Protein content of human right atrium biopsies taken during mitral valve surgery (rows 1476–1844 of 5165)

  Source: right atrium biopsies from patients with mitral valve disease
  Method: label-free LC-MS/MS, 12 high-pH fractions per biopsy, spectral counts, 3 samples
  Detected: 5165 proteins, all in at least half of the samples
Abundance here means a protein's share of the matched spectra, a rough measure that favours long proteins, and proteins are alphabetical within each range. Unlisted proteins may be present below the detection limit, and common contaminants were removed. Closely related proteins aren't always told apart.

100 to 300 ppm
gene_name	description
ABI1	Abl interactor 1
ACSL4	Long-chain-fatty-acid--CoA ligase 4
ADA	Adenosine deaminase
ADI1	Acireductone dioxygenase
AGRN	Agrin
AGT	Angiotensinogen
ALCAM	CD166 antigen
ALPK3	Alpha-protein kinase 3
ANG	Angiogenin
APEX1	DNA repair nuclease/redox regulator APEX1
APOC3	Apolipoprotein C-III
ARFGAP2	ADP-ribosylation factor GTPase-activating protein 2
ARPC1B	Actin-related protein 2/3 complex subunit 1B
ATE1	Arginyl-tRNA--protein transferase 1
ATL3	Atlastin-3
ATOX1	Copper transport protein ATOX1
ATPAF1	ATP synthase mitochondrial F1 complex assembly factor 1
B2M	Beta-2-microglobulin
BAG2	BAG family molecular chaperone regulator 2
BAG6	Large proline-rich protein BAG6
BCLAF1	Bcl-2-associated transcription factor 1
BDH2	Dehydrogenase/reductase SDR family member 6
BLVRA	Biliverdin reductase A
BPGM	Bisphosphoglycerate mutase
BPHL	Serine hydrolase BPHL
C11orf54	Ester hydrolase C11orf54
C1QBP	Complement component 1 Q subcomponent-binding protein, mitochondrial
C8B	Complement component C8 beta chain
CAPRIN1	Caprin-1
CCAR2	Cell cycle and apoptosis regulator protein 2
CCDC50	Coiled-coil domain-containing protein 50
CCDC6	Coiled-coil domain-containing protein 6
CCDC91	Coiled-coil domain-containing protein 91
CD163	Scavenger receptor cysteine-rich type 1 protein M130
CELF2	CUGBP Elav-like family member 2
CHDH	Choline dehydrogenase, mitochondrial
CHMP2B	Charged multivesicular body protein 2b
CHP1	Calcineurin B homologous protein 1
CIAPIN1	Anamorsin
CLASP1	CLIP-associating protein 1
CLGN	Calmegin
CLIC5	Chloride intracellular channel protein 5
CLINT1	Clathrin interactor 1
CLUH	Clustered mitochondria protein homolog
CMC2	COX assembly mitochondrial protein 2 homolog
CNPY2	Protein canopy homolog 2
COL28A1	Collagen alpha-1(XXVIII) chain
COPB1	Coatomer subunit beta
COPS5	COP9 signalosome complex subunit 5
COQ3	Ubiquinone biosynthesis O-methyltransferase, mitochondrial
CORO1A	Coronin-1A
CPNE1	Copine-1
CRELD1	Protein disulfide isomerase CRELD1
CRKL	Crk-like protein
CUL1	Cullin-1
DDAH1	N(G),N(G)-dimethylarginine dimethylaminohydrolase 1
DDT	D-dopachrome decarboxylase
DDX19A	ATP-dependent RNA helicase DDX19A
DDX5	Probable ATP-dependent RNA helicase DDX5
DENND4C	DENN domain-containing protein 4C
DHX15	ATP-dependent RNA helicase DHX15
DIABLO	Diablo IAP-binding mitochondrial protein
DNAJA4	DnaJ homolog subfamily A member 4
DNAJC7	DnaJ homolog subfamily C member 7
DUT	Deoxyuridine 5'-triphosphate nucleotidohydrolase, mitochondrial
ECHDC1	Ethylmalonyl-CoA decarboxylase
ECM1	Extracellular matrix protein 1
ECPAS	Proteasome adapter and scaffold protein ECM29
EDF1	Endothelial differentiation-related factor 1
EEF1B2	Elongation factor 1-beta
EIF2S1	Eukaryotic translation initiation factor 2 subunit 1
EIF3E	Eukaryotic translation initiation factor 3 subunit E
EIF3G	Eukaryotic translation initiation factor 3 subunit G
EIF3H	Eukaryotic translation initiation factor 3 subunit H
EIF3L	Eukaryotic translation initiation factor 3 subunit L
EIF4A2	Eukaryotic initiation factor 4A-II
ELAVL1	ELAV-like protein 1
ERH	Enhancer of rudimentary homolog
EXOC7	Exocyst complex component 7
EXOG	Nuclease EXOG, mitochondrial
FAM114A2	Protein FAM114A2
FAM210A	Protein FAM210A
FAM98B	Protein FAM98B
FHIT	Bis(5'-adenosyl)-triphosphatase
FIS1	Mitochondrial fission 1 protein
FKBP5	Peptidyl-prolyl cis-trans isomerase FKBP5
FKBP9	Peptidyl-prolyl cis-trans isomerase FKBP9
FLII	Protein flightless-1 homolog
FLOT2	Flotillin-2
FMC1	Protein FMC1 homolog
FUBP3	Far upstream element-binding protein 3
FXR2	RNA-binding protein FXR2
GALK1	Galactokinase
GALM	Galactose mutarotase
GBP1	Guanylate-binding protein 1
GCLC	Glutamate--cysteine ligase catalytic subunit
GCN1	Stalled ribosome sensor GCN1
GGT5	Glutathione hydrolase 5 proenzyme
GIMAP4	GTPase IMAP family member 4
GLRX3	Glutaredoxin-3
GLRX5	Glutaredoxin-related protein 5, mitochondrial
GNA11	Guanine nucleotide-binding protein subunit alpha-11
GNB2	Guanine nucleotide-binding protein G(I)/G(S)/G(T) subunit beta-2
GNG12	Guanine nucleotide-binding protein G(I)/G(S)/G(O) subunit gamma-12
GNPDA1	Glucosamine-6-phosphate deaminase 1
GTF2I	General transcription factor II-I
H1-4	Histone H1.4
HMGCL	Hydroxymethylglutaryl-CoA lyase, mitochondrial
HMGN3	High mobility group nucleosome-binding domain-containing protein 3
HNRNPA0	Heterogeneous nuclear ribonucleoprotein A0
HOOK3	Protein Hook homolog 3
HTATSF1	17S U2 SnRNP complex component HTATSF1
IBA57	Iron-sulfur cluster assembly factor IBA57, mitochondrial
IGFBP5	Insulin-like growth factor-binding protein 5
IGFBP7	Insulin-like growth factor-binding protein 7
INPPL1	Phosphatidylinositol 3,4,5-trisphosphate 5-phosphatase 2
IRGQ	Immunity-related GTPase family Q protein
ISOC1	Isochorismatase domain-containing protein 1
IST1	IST1 homolog
ITGA6	Integrin alpha-6
ITGAV	Integrin alpha-V
KANK3	KN motif and ankyrin repeat domain-containing protein 3
KIF13A	Kinesin-like protein KIF13A
KIF1A	Kinesin-like protein KIF1A
L1CAM	Neural cell adhesion molecule L1
LARP1	La-related protein 1
LARS2	Leucine--tRNA ligase, mitochondrial
LCP1	Plastin-2
LIMA1	LIM domain and actin-binding protein 1
LMOD1	Leiomodin-1
LRBA	Lipopolysaccharide-responsive and beige-like anchor protein
LUC7L2	Putative RNA-binding protein Luc7-like 2
LYPLA1	Acyl-protein thioesterase 1
LYPLA2	Acyl-protein thioesterase 2
MAP2K4	Dual specificity mitogen-activated protein kinase kinase 4
MAPK14	Mitogen-activated protein kinase 14
MARCKS	Myristoylated alanine-rich C-kinase substrate
MAT2B	Methionine adenosyltransferase 2 subunit beta
MCEE	Methylmalonyl-CoA epimerase, mitochondrial
MECP2	Methyl-CpG-binding protein 2
METAP1	Methionine aminopeptidase 1
MGLL	Monoglyceride lipase
MMAB	Corrinoid adenosyltransferase MMAB
MRPL11	Large ribosomal subunit protein uL11m
MRPL12	Large ribosomal subunit protein bL12m
MRPL13	Large ribosomal subunit protein uL13m
MRPL15	Large ribosomal subunit protein uL15m
MRPL28	Large ribosomal subunit protein bL28m
MRPL37	Large ribosomal subunit protein mL37
MRPL39	Large ribosomal subunit protein mL39
MRPL47	Large ribosomal subunit protein uL29m
MRPS18A	Large ribosomal subunit protein mL66
MRPS34	Small ribosomal subunit protein mS34
MRRF	Ribosome-recycling factor, mitochondrial
MTFR1L	Mitochondrial fission regulator 1-like
MTIF3	Translation initiation factor IF-3, mitochondrial
MYL12A	Myosin regulatory light chain 12A
NAGK	N-acetyl-D-glucosamine kinase
NAPRT	Nicotinate phosphoribosyltransferase
NCKAP1	Nck-associated protein 1
NDUFAF7	Protein arginine methyltransferase NDUFAF7, mitochondrial
NENF	Neudesin
NIBAN2	Protein Niban 2
NIPSNAP3A	Protein NipSnap homolog 3A
NIT1	Deaminated glutathione amidase
NOL3	Nucleolar protein 3
NQO2	Ribosyldihydronicotinamide dehydrogenase [quinone]
NRP1	Neuropilin-1
NUDT4	Diphosphoinositol polyphosphate phosphohydrolase 2
NUDT9	ADP-ribose pyrophosphatase, mitochondrial
OGT	UDP-N-acetylglucosamine--peptide N-acetylglucosaminyltransferase 110 kDa subunit
OLFML1	Olfactomedin-like protein 1
OLFML3	Olfactomedin-like protein 3
OTUB1	Ubiquitin thioesterase OTUB1
P4HA1	Prolyl 4-hydroxylase subunit alpha-1
PALM	Paralemmin-1
PCBD2	Pterin-4-alpha-carbinolamine dehydratase 2
PDE1C	Dual specificity calcium/calmodulin-dependent 3',5'-cyclic nucleotide phosphodiesterase 1C
PDK2	[Pyruvate dehydrogenase (acetyl-transferring)] kinase isozyme 2, mitochondrial
PDLIM4	PDZ and LIM domain protein 4
PDLIM7	PDZ and LIM domain protein 7
PFAS	Phosphoribosylformylglycinamidine synthase
PFKFB2	6-phosphofructo-2-kinase/fructose-2,6-bisphosphatase 2
PLGRKT	Plasminogen receptor (KT)
PLPBP	Pyridoxal phosphate homeostasis protein
PPP1CB	Serine/threonine-protein phosphatase PP1-beta catalytic subunit
PPP2CB	Serine/threonine-protein phosphatase 2A catalytic subunit beta isoform
PPT1	Palmitoyl-protein thioesterase 1
PRKCD	Protein kinase C delta type
PRPF19	Pre-mRNA-processing factor 19
PRPS1	Ribose-phosphate pyrophosphokinase 1
PRUNE1	Exopolyphosphatase PRUNE1
PSMD14	26S proteasome non-ATPase regulatory subunit 14
PTGES3	Prostaglandin E synthase 3
PTGR3	Prostaglandin reductase 3
PURB	Transcriptional regulator protein Pur-beta
QPRT	Nicotinate-nucleotide pyrophosphorylase [carboxylating]
RAB12	Ras-related protein Rab-12
RAB14	Ras-related protein Rab-14
RAB3GAP1	Rab3 GTPase-activating protein catalytic subunit
RABGAP1	Rab GTPase-activating protein 1
RANGAP1	Ran GTPase-activating protein 1
RBBP7	Histone-binding protein RBBP7
RCN1	Reticulocalbin-1
RHOC	Rho-related GTP-binding protein RhoC
RHOT2	Mitochondrial Rho GTPase 2
RNF114	E3 ubiquitin-protein ligase RNF114
RPL12	Large ribosomal subunit protein uL11
RPL23A	Large ribosomal subunit protein uL23
RPL24	Large ribosomal subunit protein eL24
RPL31	Large ribosomal subunit protein eL31
RPL35	Large ribosomal subunit protein uL29
RPS11	Small ribosomal subunit protein uS17
RPS13	Small ribosomal subunit protein uS15
RPS18	Small ribosomal subunit protein uS13
RPS2	Small ribosomal subunit protein uS5
RPS24	Small ribosomal subunit protein eS24
RPS26	Small ribosomal subunit protein eS26
RPS28	Small ribosomal subunit protein eS28
RRAS	Ras-related protein R-Ras
RTCA	RNA 3'-terminal phosphate cyclase
S100A13	Protein S100-A13
S100A16	Protein S100-A16
S100A4	Protein S100-A4
S100A8	Protein S100-A8
SAR1A	Small COPII coat GTPase SAR1A
SART3	Spliceosome associated factor 3, U4/U6 recycling protein
SCFD1	Sec1 family domain-containing protein 1
SEC23A	Protein transport protein Sec23A
SEC24C	Protein transport protein Sec24C
SEPTIN5	Septin-5
SEPTIN8	Septin-8
SF3A1	Splicing factor 3A subunit 1
SF3B1	Splicing factor 3B subunit 1
SFRP1	Secreted frizzled-related protein 1
SGCE	Epsilon-sarcoglycan
SGTA	Small glutamine-rich tetratricopeptide repeat-containing protein alpha
SH3GL1	Endophilin-A2
SH3KBP1	SH3 domain-containing kinase-binding protein 1
SHMT2	Serine hydroxymethyltransferase, mitochondrial
SIAE	Sialate O-acetylesterase
SLC25A20	Mitochondrial carnitine/acylcarnitine carrier protein
SLC4A1	Band 3 anion transport protein
SNAP29	Synaptosomal-associated protein 29
SNCG	Gamma-synuclein
SNRPB	Small nuclear ribonucleoprotein-associated proteins B and B'
SNRPD2	Small nuclear ribonucleoprotein Sm D2
SNTB2	Beta-2-syntrophin
SNX12	Sorting nexin-12
SPATS2L	SPATS2-like protein
SPG7	Mitochondrial inner membrane m-AAA protease component paraplegin
SRPRA	Signal recognition particle receptor subunit alpha
SRRT	Serrate RNA effector molecule homolog
SRSF2	Serine/arginine-rich splicing factor 2
SRSF4	Serine/arginine-rich splicing factor 4
SRSF7	Serine/arginine-rich splicing factor 7
STK38L	Serine/threonine-protein kinase 38-like
STMN1	Stathmin
STX7	Syntaxin-7
SULT1A1	Sulfotransferase 1A1
SUPV3L1	ATP-dependent RNA helicase SUPV3L1, mitochondrial
SWAP70	Switch-associated protein 70
TBCEL	Tubulin-specific chaperone cofactor E-like protein
TCEAL3	Transcription elongation factor A protein-like 3
TECR	Very-long-chain enoyl-CoA reductase
TES	Testin
THRAP3	Thyroid hormone receptor-associated protein 3
TIMMDC1	Complex I assembly factor TIMMDC1, mitochondrial
TKFC	Triokinase/FMN cyclase
TMEM43	Transmembrane protein 43
TMOD2	Tropomodulin-2
TNPO1	Transportin-1
TPP1	Tripeptidyl-peptidase 1
TSTD1	Thiosulfate:glutathione sulfurtransferase
TUBB2A	Tubulin beta-2A chain
TXN2	Thioredoxin, mitochondrial
TYMP	Thymidine phosphorylase
UBA3	NEDD8-activating enzyme E1 catalytic subunit
UBE2M	NEDD8-conjugating enzyme Ubc12
UBE3A	Ubiquitin-protein ligase E3A
UBXN1	UBX domain-containing protein 1
UCHL5	Ubiquitin carboxyl-terminal hydrolase isozyme L5
USP47	Ubiquitin carboxyl-terminal hydrolase 47
USP7	Ubiquitin carboxyl-terminal hydrolase 7
VLDLR	Very low-density lipoprotein receptor
VTA1	Vacuolar protein sorting-associated protein VTA1 homolog
WDR37	WD repeat-containing protein 37
XPNPEP3	Xaa-Pro aminopeptidase 3
XPO1	Exportin-1
YAP1	Transcriptional coactivator YAP1

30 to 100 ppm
gene	protein_name
ABCB7	Iron-sulfur clusters transporter ABCB7, mitochondrial
ABCE1	ATP-binding cassette sub-family E member 1
ADSL	Adenylosuccinate lyase
AIMP2	Aminoacyl tRNA synthase complex-interacting multifunctional protein 2
ALDH18A1	Delta-1-pyrroline-5-carboxylate synthase
APP	Amyloid-beta precursor protein
ARFGEF2	Brefeldin A-inhibited guanine nucleotide-exchange protein 2
ARHGAP17	Rho GTPase-activating protein 17
ARMT1	Damage-control phosphatase ARMT1
ATL2	Atlastin-2
BCL2L13	Bcl-2-like protein 13
BST1	ADP-ribosyl cyclase/cyclic ADP-ribose hydrolase 2
CA4	Carbonic anhydrase 4
CAPG	Macrophage-capping protein
COMTD1	Catechol O-methyltransferase domain-containing protein 1
COPS6	COP9 signalosome complex subunit 6
CZIB	CXXC motif containing zinc binding protein
DNAJC19	Mitochondrial import inner membrane translocase subunit TIM14
DNPH1	5-hydroxymethyl-dUMP N-hydrolase
EIF3J	Eukaryotic translation initiation factor 3 subunit J
FGL2	Fibroleukin
FN3KRP	Ketosamine-3-kinase
GAA	Lysosomal alpha-glucosidase
GLRX	Glutaredoxin-1
GNG7	Guanine nucleotide-binding protein G(I)/G(S)/G(O) subunit gamma-7
GOLGA3	Golgin subfamily A member 3
GRSF1	G-rich sequence factor 1
H1-5	Histone H1.5
HNRNPF	Heterogeneous nuclear ribonucleoprotein F
IFI16	Gamma-interferon-inducible protein 16
INF2	Inverted formin-2
KRAS	GTPase KRas
KRT8	Keratin, type II cytoskeletal 8
KYAT3	Kynurenine--oxoglutarate transaminase 3
LAMA5	Laminin subunit alpha-5
LHPP	Phospholysine phosphohistidine inorganic pyrophosphate phosphatase
LNPEP	Leucyl-cystinyl aminopeptidase
MAPK8IP3	C-Jun-amino-terminal kinase-interacting protein 3
MRPL27	Large ribosomal subunit protein bL27m
MRPS16	Small ribosomal subunit protein bS16m
NAE1	NEDD8-activating enzyme E1 regulatory subunit
NAP1L1	Nucleosome assembly protein 1-like 1
NME3	Nucleoside diphosphate kinase 3
PAFAH1B2	Platelet-activating factor acetylhydrolase IB subunit alpha2
PGRMC2	Membrane-associated progesterone receptor component 2
PHKA1	Phosphorylase b kinase regulatory subunit alpha, skeletal muscle isoform
PON1	Serum paraoxonase/arylesterase 1
PPFIBP1	Liprin-beta-1
PSMD5	26S proteasome non-ATPase regulatory subunit 5
PTMS	Parathymosin
PUDP	Pseudouridine-5'-phosphatase
PYGL	Glycogen phosphorylase, liver form
QKI	KH domain-containing RNA-binding protein QKI
RAB18	Ras-related protein Rab-18
RBM14	RNA-binding protein 14
RGN	Regucalcin
RHOT1	Mitochondrial Rho GTPase 1
RPL29	Large ribosomal subunit protein eL29
RPS14	Small ribosomal subunit protein uS11
SARNP	SAP domain-containing ribonucleoprotein
SCRN2	Secernin-2
SEC23IP	SEC23-interacting protein
SET	Protein SET
STBD1	Starch-binding domain-containing protein 1
TFG	Protein TFG
TFRC	Transferrin receptor protein 1
TIMM9	Mitochondrial import inner membrane translocase subunit Tim9
TRIM54	Tripartite motif-containing protein 54
TRIP6	Thyroid receptor-interacting protein 6
TSG101	Tumor susceptibility gene 101 protein
TTC1	Tetratricopeptide repeat protein 1
TXNDC17	Thioredoxin domain-containing protein 17
U2AF2	Splicing factor U2AF 65 kDa subunit
UBA2	SUMO-activating enzyme subunit 2
UBAP2L	Ubiquitin-associated protein 2-like
UFD1	Ubiquitin recognition factor in ER-associated degradation protein 1
USP15	Ubiquitin carboxyl-terminal hydrolase 15
VPS45	Vacuolar protein sorting-associated protein 45
WNK2	Serine/threonine-protein kinase WNK2